Title: PA14_55840 – DUF3613 domain-containing protein in Pseudomonas aeruginosa

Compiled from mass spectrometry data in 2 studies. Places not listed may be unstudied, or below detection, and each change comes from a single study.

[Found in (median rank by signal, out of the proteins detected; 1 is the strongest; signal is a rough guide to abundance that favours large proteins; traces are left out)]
- cultured cells; rank 3000 of 4400 (1 study)

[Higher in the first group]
- 6 h vs 1 h of growth [Pseudomonas aeruginosa PA14 liquid cultures]: 2.3-fold (n=4)

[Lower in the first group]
- nutrient-replete growth vs 48 h nitrogen starvation [Pseudomonas aeruginosa UCBPP-PA14 cells in MOPS minimal medium]: quantified only in Nitrogen starved (n=4)